Vitis vinifera peptide-methionine (S)-S-oxide reductase (VIT_16s0013g00620)

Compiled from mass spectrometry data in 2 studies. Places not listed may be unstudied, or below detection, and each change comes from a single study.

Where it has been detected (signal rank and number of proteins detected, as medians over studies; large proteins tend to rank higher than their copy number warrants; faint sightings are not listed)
  berry skin	#300 of 1000 (1 study)
  berry mesocarp	#460 of 1400 (1 study)
  berry skin (Vitis vinifera with Vitis labrusca)	#460 of 820 (1 study)
  berry skin (Vitis vinifera with Vitis berlandieri with Vitis riparia)	#680 of 1000 (1 study)

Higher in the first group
  veraison vs pre-veraison, in berry mesocarp of Niagara Rosada grapevine: 1.5× (n=3)